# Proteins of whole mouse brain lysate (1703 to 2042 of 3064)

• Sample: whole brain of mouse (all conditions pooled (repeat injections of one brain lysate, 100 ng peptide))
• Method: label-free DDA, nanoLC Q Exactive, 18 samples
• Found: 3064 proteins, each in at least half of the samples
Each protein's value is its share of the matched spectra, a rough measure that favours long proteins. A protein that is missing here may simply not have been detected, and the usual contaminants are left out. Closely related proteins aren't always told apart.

1703. Prepl (Prolyl endopeptidase-like) — 130 ppm, detected in 17 of 18
1704. Mdp1 (Magnesium-dependent phosphatase 1) — 130 ppm
1705. Pdap1 (28 kDa heat- and acid-stable phosphoprotein) — 130 ppm
1706. Acp1 (Low molecular weight phosphotyrosine protein phosphatase) — 130 ppm
1707. Iars1 (Isoleucine--tRNA ligase, cytoplasmic) — 130 ppm, detected in 17 of 18
1708. Ipo9 (Importin-9) — 130 ppm, detected in 17 of 18
1709. Jam3 (Junctional adhesion molecule C) — 130 ppm
1710. Sf1 (Splicing factor 1) — 130 ppm
1711. Strn4 (Striatin-4) — 130 ppm, detected in 17 of 18
1712. Ndufaf2 (NADH dehydrogenase [ubiquinone] 1 alpha subcomplex assembly factor 2) — 130 ppm
1713. Luc7l2 (Putative RNA-binding protein Luc7-like 2) — 130 ppm
1714. Syne1 (Nesprin-1) — 130 ppm
1715. Plxnb1 (Plexin-B1) — 130 ppm
1716. Tars1 (Threonine--tRNA ligase 1, cytoplasmic) — 130 ppm
1717. Nomo1 (BOS complex subunit NOMO1) — 130 ppm
1718. Fam131b (Protein FAM131B) — 130 ppm, detected in 17 of 18
1719. Adss1 (Adenylosuccinate synthetase isozyme 1) — 130 ppm, detected in 17 of 18
1720. Ciapin1 (Anamorsin) — 130 ppm
1721. Eif4e (Eukaryotic translation initiation factor 4E) — 130 ppm
1722. Calu (Calumenin) — 130 ppm
1723. Plxna1 (Plexin-A1) — 130 ppm
1724. Cacng3 (Voltage-dependent calcium channel gamma-3 subunit) — 130 ppm
1725. Arfgef3 (Brefeldin A-inhibited guanine nucleotide-exchange protein 3) — 130 ppm, detected in 17 of 18
1726. Tomm22 (Mitochondrial import receptor subunit TOM22 homolog) — 130 ppm
1727. Enoph1 (Enolase-phosphatase E1) — 130 ppm
1728. Hmga1 (High mobility group protein HMG-I/HMG-Y) — 130 ppm
1729. Ppp1r21 (Protein phosphatase 1 regulatory subunit 21) — 130 ppm
1730. Elmo2 (Engulfment and cell motility protein 2) — 130 ppm
1731. Hcfc1 (Host cell factor 1) — 130 ppm
1732. Tial1 (Nucleolysin TIAR) — 130 ppm, detected in 17 of 18
1733. Gsr (Glutathione reductase, mitochondrial) — 130 ppm
1734. Pak3 (Serine/threonine-protein kinase PAK 3) — 130 ppm
1735. Adcy9 (Adenylate cyclase type 9) — 130 ppm, detected in 17 of 18
1736. Arhgap44 (Rho GTPase-activating protein 44) — 130 ppm, detected in 17 of 18
1737. Camsap2 (Calmodulin-regulated spectrin-associated protein 2) — 130 ppm, detected in 17 of 18
1738. Eif3f (Eukaryotic translation initiation factor 3 subunit F) — 130 ppm
1739. Grcc10 (Protein C10) — 130 ppm, detected in 17 of 18
1740. Pld3 (5'-3' exonuclease PLD3) — 130 ppm
1741. Rab23 (Ras-related protein Rab-23) — 130 ppm
1742. Mpp1 (55 kDa erythrocyte membrane protein) — 130 ppm
1743. Ppp1cb (Serine/threonine-protein phosphatase PP1-beta catalytic subunit) — 130 ppm
1744. Lcp1 (Plastin-2) — 130 ppm, detected in 17 of 18
1745. Suclg2 (Succinate--CoA ligase [GDP-forming] subunit beta, mitochondrial) — 130 ppm, detected in 17 of 18
1746. Sar1b (Small COPII coat GTPase SAR1B) — 130 ppm
1747. Shisa7 (Protein shisa-7) — 130 ppm, detected in 17 of 18
1748. Tmem33 (Transmembrane protein 33) — 130 ppm
1749. Setd7 (Histone-lysine N-methyltransferase SETD7) — 130 ppm, detected in 17 of 18
1750. Rpl19 (Large ribosomal subunit protein eL19) — 130 ppm, detected in 17 of 18
1751. Mlec (Malectin) — 130 ppm
1752. Shroom2 (Protein Shroom2) — 130 ppm
1753. Dgki (Diacylglycerol kinase iota) — 130 ppm
1754. Slc7a5 (Large neutral amino acids transporter small subunit 1) — 130 ppm
1755. Mfn2 (Mitofusin-2) — 130 ppm, detected in 17 of 18
1756. Tspan7 (Tetraspanin-7) — 130 ppm, detected in 17 of 18
1757. Tnik (Traf2 and NCK-interacting protein kinase) — 130 ppm
1758. Snx3 (Sorting nexin-3) — 130 ppm, detected in 17 of 18
1759. Ppt1 (Palmitoyl-protein thioesterase 1) — 130 ppm, detected in 17 of 18
1760. Mug1 (Murinoglobulin-1) — 130 ppm
1761. Hint2 (Adenosine 5'-monophosphoramidase HINT2) — 130 ppm
1762. Adprs (ADP-ribosylhydrolase ARH3) — 130 ppm
1763. Gspt1 (Eukaryotic peptide chain release factor GTP-binding subunit ERF3A) — 130 ppm
1764. Pfdn2 (Prefoldin subunit 2) — 130 ppm
1765. Cdh13 (Cadherin-13) — 130 ppm, detected in 17 of 18
1766. Wipf3 (WAS/WASL-interacting protein family member 3) — 130 ppm
1767. Prpf19 (Pre-mRNA-processing factor 19) — 130 ppm
1768. Stub1 (E3 ubiquitin-protein ligase CHIP) — 120 ppm, detected in 16 of 18
1769. Gabrg2 (Gamma-aminobutyric acid receptor subunit gamma-2) — 120 ppm, detected in 17 of 18
1770. Hmgcl (Hydroxymethylglutaryl-CoA lyase, mitochondrial) — 120 ppm
1771. Fga (Fibrinogen alpha chain) — 120 ppm, detected in 17 of 18
1772. Smap2 (Stromal membrane-associated protein 2) — 120 ppm
1773. Syngr1 (Synaptogyrin-1) — 120 ppm
1774. Tprg1l (Tumor protein p63-regulated gene 1-like protein) — 120 ppm
1775. Rps7 (Small ribosomal subunit protein eS7) — 120 ppm
1776. Arf6 (ADP-ribosylation factor 6) — 120 ppm
1777. Ethe1 (Persulfide dioxygenase ETHE1, mitochondrial) — 120 ppm
1778. Atl2 (Atlastin-2) — 120 ppm
1779. Rpl27 (Large ribosomal subunit protein eL27) — 120 ppm
1780. Idi1 (Isopentenyl-diphosphate Delta-isomerase 1) — 120 ppm, detected in 17 of 18
1781. Khdrbs1 (KH domain-containing, RNA-binding, signal transduction-associated protein 1) — 120 ppm
1782. Llgl1 (Lethal(2) giant larvae protein homolog 1) — 120 ppm
1783. Banf1 (Barrier-to-autointegration factor) — 120 ppm
1784. Ppp6r2 (Serine/threonine-protein phosphatase 6 regulatory subunit 2) — 120 ppm, detected in 17 of 18
1785. Aimp2 (Aminoacyl tRNA synthase complex-interacting multifunctional protein 2) — 120 ppm, detected in 17 of 18
1786. Slc27a4 (Long-chain fatty acid transport protein 4) — 120 ppm
1787. Tmx3 (Protein disulfide-isomerase TMX3) — 120 ppm
1788. Rftn2 (Raftlin-2) — 120 ppm
1789. Apool (MICOS complex subunit Mic27) — 120 ppm, detected in 17 of 18
1790. Lingo1 (Leucine-rich repeat and immunoglobulin-like domain-containing nogo receptor-interacting protein 1) — 120 ppm
1791. Vta1 (Vacuolar protein sorting-associated protein VTA1 homolog) — 120 ppm
1792. Gstm7 (Glutathione S-transferase Mu 7) — 120 ppm, detected in 17 of 18
1793. Tbc1d24 (TBC1 domain family member 24) — 120 ppm, detected in 17 of 18
1794. Nploc4 (Nuclear protein localization protein 4 homolog) — 120 ppm
1795. Pithd1 (PITH domain-containing protein 1) — 120 ppm, detected in 17 of 18
1796. Eif3i (Eukaryotic translation initiation factor 3 subunit I) — 120 ppm, detected in 16 of 18
1797. Clmn (Calmin) — 120 ppm
1798. Eif4g3 (Eukaryotic translation initiation factor 4 gamma 3) — 120 ppm
1799. Cenpv (Centromere protein V) — 120 ppm
1800. Asns (Asparagine synthetase [glutamine-hydrolyzing]) — 120 ppm, detected in 17 of 18
1801. Faf2 (FAS-associated factor 2) — 120 ppm, detected in 16 of 18
1802. Ddost (Dolichyl-diphosphooligosaccharide--protein glycosyltransferase 48 kDa subunit) — 120 ppm
1803. Ube2m (NEDD8-conjugating enzyme Ubc12) — 120 ppm
1804. Ptgr2 (Prostaglandin reductase 2) — 120 ppm
1805. Gpx4 (Phospholipid hydroperoxide glutathione peroxidase GPX4) — 120 ppm
1806. Blvrb (Flavin reductase (NADPH)) — 120 ppm
1807. Hmgcs1 (Hydroxymethylglutaryl-CoA synthase, cytoplasmic) — 120 ppm, detected in 17 of 18
1808. Frrs1l (DOMON domain-containing protein FRRS1L) — 120 ppm
1809. Dnajb1 (DnaJ homolog subfamily B member 1) — 120 ppm
1810. Cavin1 (Caveolae-associated protein 1) — 120 ppm
1811. Vwa5a (von Willebrand factor A domain-containing protein 5A) — 120 ppm
1812. Gstz1 (Maleylacetoacetate isomerase) — 120 ppm, detected in 17 of 18
1813. Atxn2l (Ataxin-2-like protein) — 120 ppm
1814. Gnb4 (Guanine nucleotide-binding protein subunit beta-4) — 120 ppm
1815. Man2c1 (Alpha-mannosidase 2C1) — 120 ppm
1816. Acadm (Medium-chain specific acyl-CoA dehydrogenase, mitochondrial) — 120 ppm, detected in 17 of 18
1817. Nfs1 (Cysteine desulfurase) — 120 ppm
1818. Cyld (Ubiquitin carboxyl-terminal hydrolase CYLD) — 120 ppm, detected in 16 of 18
1819. Hpx (Hemopexin) — 120 ppm, detected in 17 of 18
1820. Hnrnph3 (Heterogeneous nuclear ribonucleoprotein H3) — 120 ppm, detected in 17 of 18
1821. Sv2c (Synaptic vesicle glycoprotein 2C) — 120 ppm, detected in 16 of 18
1822. Lnpk (Endoplasmic reticulum junction formation protein lunapark) — 120 ppm
1823. Carhsp1 (Calcium-regulated heat stable protein 1) — 120 ppm
1824. Impact (Protein IMPACT) — 120 ppm
1825. Dynll2 (Dynein light chain 2, cytoplasmic) — 120 ppm
1826. Ube2i (SUMO-conjugating enzyme UBC9) — 120 ppm
1827. Araf (Serine/threonine-protein kinase A-Raf) — 120 ppm
1828. Hdgfl2 (Hepatoma-derived growth factor-related protein 2) — 120 ppm
1829. Erlin2 (Erlin-2) — 120 ppm
1830. Decr1 (2,4-dienoyl-CoA reductase [(3E)-enoyl-CoA-producing], mitochondrial) — 120 ppm, detected in 17 of 18
1831. Cstb (Cystatin-B) — 120 ppm
1832. Itgav (Integrin alpha-V) — 120 ppm, detected in 16 of 18
1833. Th (Tyrosine 3-monooxygenase) — 120 ppm
1834. Prmt1 (Protein arginine N-methyltransferase 1) — 120 ppm
1835. Agfg1 (Arf-GAP domain and FG repeat-containing protein 1) — 120 ppm
1836. Slc9a1 (Sodium/hydrogen exchanger 1) — 120 ppm
1837. Pitrm1 (Presequence protease, mitochondrial) — 120 ppm
1838. Cacna2d3 (Voltage-dependent calcium channel subunit alpha-2/delta-3) — 120 ppm, detected in 17 of 18
1839. Actr10 (Actin-related protein 10) — 120 ppm
1840. Slc1a4 (Neutral amino acid transporter A) — 120 ppm
1841. Ndufb1 (NADH dehydrogenase [ubiquinone] 1 beta subcomplex subunit 1) — 120 ppm
1842. Ipo4 (Importin-4) — 120 ppm, detected in 17 of 18
1843. Eml1 (Echinoderm microtubule-associated protein-like 1) — 120 ppm, detected in 17 of 18
1844. Scn1b (Sodium channel regulatory subunit beta-1) — 120 ppm
1845. Ndufb4 (NADH dehydrogenase [ubiquinone] 1 beta subcomplex subunit 4) — 120 ppm, detected in 17 of 18
1846. Prpsap2 (Phosphoribosyl pyrophosphate synthase-associated protein 2) — 120 ppm
1847. Micos13 (MICOS complex subunit MIC13) — 120 ppm
1848. Metap2 (Methionine aminopeptidase 2) — 120 ppm, detected in 17 of 18
1849. Fam136a (Protein FAM136A) — 120 ppm, detected in 17 of 18
1850. Hdgf (Hepatoma-derived growth factor) — 110 ppm, detected in 17 of 18
1851. Ubr4 (E3 ubiquitin-protein ligase UBR4) — 110 ppm, detected in 17 of 18
1852. Arhgef33 (Rho guanine nucleotide exchange factor 33) — 110 ppm, detected in 16 of 18
1853. Ddah2 (Putative hydrolase DDAH2) — 110 ppm
1854. Tfam (Transcription factor A, mitochondrial) — 110 ppm
1855. Cox7c (Cytochrome c oxidase subunit 7C, mitochondrial) — 110 ppm
1856. Dag1 (Dystroglycan 1) — 110 ppm
1857. Ptprn2 (Receptor-type tyrosine-protein phosphatase N2) — 110 ppm, detected in 17 of 18
1858. Smarcc2 (SWI/SNF complex subunit SMARCC2) — 110 ppm, detected in 17 of 18
1859. Htra2 (Serine protease HTRA2, mitochondrial) — 110 ppm
1860. Gna11 (Guanine nucleotide-binding protein subunit alpha-11) — 110 ppm, detected in 15 of 18
1861. Arpp19 (cAMP-regulated phosphoprotein 19) — 110 ppm
1862. Sh3kbp1 (SH3 domain-containing kinase-binding protein 1) — 110 ppm, detected in 17 of 18
1863. Lrpap1 (Alpha-2-macroglobulin receptor-associated protein) — 110 ppm
1864. Pycr2 (Pyrroline-5-carboxylate reductase 2) — 110 ppm
1865. Cdc42ep4 (Cdc42 effector protein 4) — 110 ppm
1866. Rab21 (Ras-related protein Rab-21) — 110 ppm
1867. Scfd1 (Sec1 family domain-containing protein 1) — 110 ppm, detected in 17 of 18
1868. Kpna6 (Importin subunit alpha-7) — 110 ppm, detected in 17 of 18
1869. Pip4k2c (Phosphatidylinositol 5-phosphate 4-kinase type-2 gamma) — 110 ppm
1870. Coq9 (Ubiquinone biosynthesis protein COQ9, mitochondrial) — 110 ppm, detected in 17 of 18
1871. Trappc3 (Trafficking protein particle complex subunit 3) — 110 ppm
1872. Atp5f1d (ATP synthase F(1) complex subunit delta, mitochondrial) — 110 ppm
1873. Timm8a1 (Mitochondrial import inner membrane translocase subunit Tim8 A) — 110 ppm
1874. Trim9 (E3 ubiquitin-protein ligase TRIM9) — 110 ppm
1875. Lin7c (Protein lin-7 homolog C) — 110 ppm
1876. Manf (Mesencephalic astrocyte-derived neurotrophic factor) — 110 ppm, detected in 17 of 18
1877. Atg7 (Ubiquitin-like modifier-activating enzyme ATG7) — 110 ppm
1878. Tmod1 (Tropomodulin-1) — 110 ppm, detected in 17 of 18
1879. Atad1 (Outer mitochondrial transmembrane helix translocase) — 110 ppm, detected in 17 of 18
1880. Nrn1 (Neuritin) — 110 ppm
1881. Dlgap2 (Disks large-associated protein 2) — 110 ppm, detected in 17 of 18
1882. H1-2 (Histone H1.2) — 110 ppm
1883. Slc6a5 (Sodium- and chloride-dependent glycine transporter 2) — 110 ppm
1884. Uggt1 (UDP-glucose:glycoprotein glucosyltransferase 1) — 110 ppm
1885. Tsg101 (Tumor susceptibility gene 101 protein) — 110 ppm, detected in 15 of 18
1886. Nos1 (Nitric oxide synthase 1) — 110 ppm, detected in 17 of 18
1887. Gpc1 (Glypican-1) — 110 ppm
1888. Fmnl2 (Formin-like protein 2) — 110 ppm, detected in 15 of 18
1889. Armt1 (Damage-control phosphatase ARMT1) — 110 ppm, detected in 16 of 18
1890. Acsl3 (Fatty acid CoA ligase Acsl3) — 110 ppm, detected in 17 of 18
1891. Acaca (Acetyl-CoA carboxylase 1) — 110 ppm, detected in 16 of 18
1892. Rps28 (Small ribosomal subunit protein eS28) — 110 ppm
1893. Syt12 (Synaptotagmin-12) — 110 ppm, detected in 17 of 18
1894. Ptn (Pleiotrophin) — 110 ppm
1895. Eif3l (Eukaryotic translation initiation factor 3 subunit L) — 110 ppm, detected in 17 of 18
1896. Uchl5 (Ubiquitin carboxyl-terminal hydrolase isozyme L5) — 110 ppm, detected in 15 of 18
1897. Aip (AH receptor-interacting protein) — 110 ppm, detected in 16 of 18
1898. Adam11 (Disintegrin and metalloproteinase domain-containing protein 11) — 110 ppm
1899. Hapln2 (Hyaluronan and proteoglycan link protein 2) — 110 ppm
1900. Acin1 (Apoptotic chromatin condensation inducer in the nucleus) — 110 ppm, detected in 17 of 18
1901. Wnk2 (Serine/threonine-protein kinase WNK2) — 110 ppm
1902. Adrm1 (Proteasomal ubiquitin receptor ADRM1) — 110 ppm
1903. Psmb7 (Proteasome subunit beta type-7) — 110 ppm
1904. Thumpd1 (THUMP domain-containing protein 1) — 110 ppm, detected in 16 of 18
1905. Lamc1 (Laminin subunit gamma-1) — 110 ppm
1906. Adprh (ADP-ribosylhydrolase ARH1) — 110 ppm
1907. S100a1 (Protein S100-A1) — 110 ppm
1908. Afdn (Afadin) — 110 ppm, detected in 17 of 18
1909. Rab31 (Ras-related protein Rab-31) — 110 ppm, detected in 17 of 18
1910. Nudt21 (Cleavage and polyadenylation specificity factor subunit 5) — 110 ppm, detected in 16 of 18
1911. Ppp2r5a (Serine/threonine-protein phosphatase 2A 56 kDa regulatory subunit alpha isoform) — 110 ppm, detected in 17 of 18
1912. Esyt1 (Extended synaptotagmin-1) — 110 ppm
1913. Exoc6b (Exocyst complex component 6B) — 110 ppm, detected in 17 of 18
1914. Fbl (rRNA 2'-O-methyltransferase fibrillarin) — 110 ppm
1915. Camsap3 (Calmodulin-regulated spectrin-associated protein 3) — 110 ppm
1916. Mtco1 (Cytochrome c oxidase subunit 1) — 110 ppm
1917. Rpl14 (Large ribosomal subunit protein eL14) — 110 ppm, detected in 17 of 18
1918. Snu13 (NHP2-like protein 1) — 110 ppm, detected in 17 of 18
1919. Faah (Fatty-acid amide hydrolase 1) — 110 ppm
1920. Abce1 (ATP-binding cassette sub-family E member 1) — 110 ppm, detected in 16 of 18
1921. Pcp4l1 (Purkinje cell protein 4-like protein 1) — 110 ppm, detected in 17 of 18
1922. L2hgdh (L-2-hydroxyglutarate dehydrogenase, mitochondrial) — 110 ppm, detected in 17 of 18
1923. Isyna1 (Inositol-3-phosphate synthase 1) — 110 ppm, detected in 15 of 18
1924. Gdpd1 (Lysophospholipase D GDPD1) — 110 ppm
1925. Diras1 (GTP-binding protein Di-Ras1) — 110 ppm, detected in 17 of 18
1926. Ybx1 (Y-box-binding protein 1) — 110 ppm, detected in 17 of 18
1927. Pdpk1 (3-phosphoinositide-dependent protein kinase 1) — 110 ppm, detected in 17 of 18
1928. H2ac4 (Histone H2A type 1-B) — 100 ppm, detected in 16 of 18
1929. Cdv3 (Protein CDV3) — 100 ppm, detected in 17 of 18
1930. Slc25a18 (Mitochondrial glutamate carrier 2) — 100 ppm, detected in 16 of 18
1931. Mtatp8 (ATP synthase F(0) complex subunit 8) — 100 ppm
1932. Dnaja4 (DnaJ homolog subfamily A member 4) — 100 ppm, detected in 17 of 18
1933. Vps13c (Intermembrane lipid transfer protein VPS13C) — 100 ppm, detected in 17 of 18
1934. Gatd1 (Glutamine amidotransferase-like class 1 domain-containing protein 1) — 100 ppm
1935. Elavl2 (ELAV-like protein 2) — 100 ppm, detected in 17 of 18
1936. Pfdn6 (Prefoldin subunit 6) — 100 ppm
1937. Hdgfl3 (Hepatoma-derived growth factor-related protein 3) — 100 ppm
1938. Slc20a2 (Sodium-dependent phosphate transporter 2) — 100 ppm, detected in 16 of 18
1939. Rpl38 (Large ribosomal subunit protein eL38) — 100 ppm, detected in 17 of 18
1940. Cox7b (Cytochrome c oxidase subunit 7B, mitochondrial) — 100 ppm
1941. Atg3 (Ubiquitin-like-conjugating enzyme ATG3) — 100 ppm
1942. Cul1 (Cullin-1) — 100 ppm, detected in 16 of 18
1943. Rps26 (Small ribosomal subunit protein eS26) — 100 ppm
1944. Gcn1 (Stalled ribosome sensor GCN1) — 100 ppm, detected in 16 of 18
1945. Slc6a9 (Sodium- and chloride-dependent glycine transporter 1) — 100 ppm, detected in 16 of 18
1946. Eif3m (Eukaryotic translation initiation factor 3 subunit M) — 100 ppm, detected in 17 of 18
1947. Mical3 ([F-actin]-monooxygenase MICAL3) — 100 ppm, detected in 16 of 18
1948. Oplah (5-oxoprolinase) — 100 ppm, detected in 17 of 18
1949. Reep5 (Receptor expression-enhancing protein 5) — 100 ppm
1950. Ube3a (Ubiquitin-protein ligase E3A) — 100 ppm, detected in 16 of 18
1951. Rps24 (Small ribosomal subunit protein eS24) — 100 ppm, detected in 17 of 18
1952. Rps23 (Small ribosomal subunit protein uS12) — 100 ppm
1953. Dhx15 (ATP-dependent RNA helicase DHX15) — 100 ppm
1954. Nrgn (Neurogranin) — 100 ppm
1955. Abi2 (Abl interactor 2) — 100 ppm
1956. Eif3g (Eukaryotic translation initiation factor 3 subunit G) — 100 ppm
1957. Gorasp2 (Golgi reassembly-stacking protein 2) — 100 ppm
1958. Cops7a (COP9 signalosome complex subunit 7a) — 100 ppm
1959. Vps53 (Vacuolar protein sorting-associated protein 53 homolog) — 100 ppm
1960. Csnk2a2 (Casein kinase II subunit alpha') — 100 ppm
1961. Emc8 (ER membrane protein complex subunit 8) — 100 ppm
1962. Cmas (N-acylneuraminate cytidylyltransferase) — 100 ppm
1963. Magi1 (Membrane-associated guanylate kinase, WW and PDZ domain-containing protein 1) — 100 ppm, detected in 16 of 18
1964. Copb2 (Coatomer subunit beta') — 100 ppm, detected in 17 of 18
1965. Bola1 (BolA-like protein 1) — 100 ppm
1966. Abhd14b (Putative protein-lysine deacylase ABHD14B) — 100 ppm
1967. Mal2 (Protein MAL2) — 100 ppm
1968. Map6d1 (MAP6 domain-containing protein 1) — 100 ppm, detected in 16 of 18
1969. Snta1 (Alpha-1-syntrophin) — 100 ppm
1970. Rbbp9 (Serine hydrolase RBBP9) — 100 ppm
1971. Emc2 (ER membrane protein complex subunit 2) — 100 ppm, detected in 17 of 18
1972. Uba6 (Ubiquitin-like modifier-activating enzyme 6) — 100 ppm, detected in 17 of 18
1973. Prmt5 (Protein arginine N-methyltransferase 5) — 100 ppm
1974. Mrpl12 (Large ribosomal subunit protein bL12m) — 99 ppm, detected in 17 of 18
1975. Slc44a2 (Choline transporter-like protein 2) — 99 ppm
1976. Nmral1 (NmrA-like family domain-containing protein 1) — 99 ppm, detected in 17 of 18
1977. Nisch (Nischarin) — 99 ppm
1978. Chl1 (Neural cell adhesion molecule L1-like protein) — 99 ppm, detected in 17 of 18
1979. Nln (Neurolysin, mitochondrial) — 98 ppm, detected in 16 of 18
1980. Emd (Emerin) — 98 ppm
1981. Map2k6 (Dual specificity mitogen-activated protein kinase kinase 6) — 98 ppm, detected in 16 of 18
1982. Ube2v2 (Ubiquitin-conjugating enzyme E2 variant 2) — 98 ppm, detected in 16 of 18
1983. Fkbp1b (Peptidyl-prolyl cis-trans isomerase FKBP1B) — 98 ppm
1984. Ftl1 (Ferritin light chain 1) — 98 ppm
1985. Vps28 (Vacuolar protein sorting-associated protein 28 homolog) — 98 ppm
1986. Ptpn9 (Tyrosine-protein phosphatase non-receptor type 9) — 98 ppm, detected in 17 of 18
1987. Psmb5 (Proteasome subunit beta type-5) — 98 ppm, detected in 16 of 18
1988. Stx6 (Syntaxin-6) — 97 ppm
1989. Ptpn23 (Tyrosine-protein phosphatase non-receptor type 23) — 97 ppm, detected in 16 of 18
1990. Pfdn1 (Prefoldin subunit 1) — 97 ppm, detected in 17 of 18
1991. Sh3glb1 (Endophilin-B1) — 97 ppm, detected in 16 of 18
1992. Cpne1 (Copine-1) — 97 ppm
1993. Cntfr (Ciliary neurotrophic factor receptor subunit alpha) — 97 ppm
1994. Ndufa11 (NADH dehydrogenase [ubiquinone] 1 alpha subcomplex subunit 11) — 97 ppm
1995. Tomm40 (Mitochondrial import receptor subunit TOM40 homolog) — 97 ppm, detected in 15 of 18
1996. Ndufb3 (NADH dehydrogenase [ubiquinone] 1 beta subcomplex subunit 3) — 97 ppm, detected in 17 of 18
1997. Glrx5 (Glutaredoxin-related protein 5, mitochondrial) — 97 ppm
1998. Usp15 (Ubiquitin carboxyl-terminal hydrolase 15) — 96 ppm, detected in 16 of 18
1999. Mlf2 (Myeloid leukemia factor 2) — 96 ppm, detected in 17 of 18
2000. Lcmt1 (Leucine carboxyl methyltransferase 1) — 96 ppm, detected in 16 of 18
2001. Acadsb (Short/branched chain specific acyl-CoA dehydrogenase, mitochondrial) — 96 ppm, detected in 17 of 18
2002. Sarnp (SAP domain-containing ribonucleoprotein) — 96 ppm, detected in 16 of 18
2003. Ccny (Cyclin-Y) — 96 ppm, detected in 17 of 18
2004. Gnai3 (Guanine nucleotide-binding protein G(i) subunit alpha-3) — 96 ppm, detected in 17 of 18
2005. Guk1 (Guanylate kinase) — 96 ppm, detected in 17 of 18
2006. Rpl34 (Large ribosomal subunit protein eL34) — 96 ppm, detected in 17 of 18
2007. Armc6 (Armadillo repeat-containing protein 6) — 96 ppm, detected in 17 of 18
2008. Clint1 (Clathrin interactor 1) — 95 ppm
2009. Cisd2 (CDGSH iron-sulfur domain-containing protein 2) — 95 ppm
2010. Nectin1 (Nectin-1) — 95 ppm, detected in 15 of 18
2011. Reep2 (Receptor expression-enhancing protein 2) — 95 ppm, detected in 17 of 18
2012. Cirbp (Cold-inducible RNA-binding protein) — 95 ppm
2013. Slc1a6 (Excitatory amino acid transporter 4) — 95 ppm, detected in 17 of 18
2014. Bcl2l13 (Bcl-2-like protein 13) — 95 ppm, detected in 17 of 18
2015. Wdr13 (WD repeat-containing protein 13) — 94 ppm
2016. Sema7a (Semaphorin-7A) — 94 ppm, detected in 17 of 18
2017. Pex19 (Peroxisomal biogenesis factor 19) — 94 ppm
2018. Atp5mk (ATP synthase F(0) complex subunit k, mitochondrial) — 94 ppm, detected in 17 of 18
2019. Kif3b (Kinesin-like protein KIF3B) — 94 ppm, detected in 16 of 18
2020. Cyb5b (Cytochrome b5 type B) — 94 ppm
2021. Api5 (Apoptosis inhibitor 5) — 94 ppm, detected in 16 of 18
2022. Hsdl1 (Inactive hydroxysteroid dehydrogenase-like protein 1) — 94 ppm
2023. Itm2b (Integral membrane protein 2B) — 93 ppm
2024. Nudt2 (Bis(5'-nucleosyl)-tetraphosphatase [asymmetrical]) — 93 ppm, detected in 14 of 18
2025. Cacna1e (Voltage-dependent R-type calcium channel subunit alpha-1E) — 93 ppm, detected in 16 of 18
2026. Capza1 (F-actin-capping protein subunit alpha-1) — 93 ppm
2027. Rab8a (Ras-related protein Rab-8A) — 93 ppm
2028. Dhrs4 (Dehydrogenase/reductase SDR family member 4) — 93 ppm, detected in 17 of 18
2029. Gclm (Glutamate--cysteine ligase regulatory subunit) — 93 ppm, detected in 15 of 18
2030. Nans (N-acetylneuraminate-9-phosphate synthase) — 93 ppm, detected in 17 of 18
2031. Erh (Enhancer of rudimentary homolog) — 93 ppm
2032. Lman2 (Vesicular integral-membrane protein VIP36) — 92 ppm, detected in 17 of 18
2033. Sms (Spermine synthase) — 92 ppm, detected in 16 of 18
2034. Wasl (Actin nucleation-promoting factor WASL) — 92 ppm, detected in 16 of 18
2035. Cdc42bpa (Serine/threonine-protein kinase MRCK alpha) — 92 ppm, detected in 13 of 18
2036. Gng5 (Guanine nucleotide-binding protein G(I)/G(S)/G(O) subunit gamma-5) — 92 ppm, detected in 16 of 18
2037. Cd9 (CD9 antigen) — 92 ppm, detected in 17 of 18
2038. Slc24a2 (Sodium/potassium/calcium exchanger 2) — 92 ppm
2039. Vps51 (Vacuolar protein sorting-associated protein 51 homolog) — 92 ppm, detected in 16 of 18
2040. Ufm1 (Ubiquitin-fold modifier 1) — 92 ppm
2041. Cacna1a (Voltage-dependent P/Q-type calcium channel subunit alpha-1A) — 91 ppm, detected in 16 of 18
2042. Prkaca (cAMP-dependent protein kinase catalytic subunit alpha) — 91 ppm, detected in 17 of 18